== RHTO_04955, Amidase in Rhodotorula toruloides ==

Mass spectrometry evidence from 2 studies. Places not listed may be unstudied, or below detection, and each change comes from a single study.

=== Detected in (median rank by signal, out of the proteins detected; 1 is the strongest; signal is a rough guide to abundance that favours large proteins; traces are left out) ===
cultured cells  no. 810 of 2800 (1 study)

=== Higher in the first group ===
120 h stationary phase vs 48 h exponential phase [Rhodotorula toruloides cells grown on xylose in batch bioreactors]: 2.6x (n=3)
168 h late stationary phase vs 48 h exponential phase [Rhodotorula toruloides cells grown on xylose in batch bioreactors]: 3.7x (n=3)